== PPP1CB (Serine/threonine-protein phosphatase PP1-beta catalytic subunit) in Oryctolagus cuniculus ==

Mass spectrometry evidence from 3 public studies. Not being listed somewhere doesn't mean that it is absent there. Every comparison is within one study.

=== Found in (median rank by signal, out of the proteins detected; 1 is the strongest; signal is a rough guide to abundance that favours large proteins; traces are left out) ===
• adipose-derived mesenchymal stem cells; rank 390 of 1800 (1 study)
• heart left ventricle; rank 740 of 4300 (1 study)
• liver (Oryctolagus cuniculus with Rabbit haemorrhagic disease virus); rank 530 of 1200 (1 study)
• liver; rank 560 of 1100 (1 study)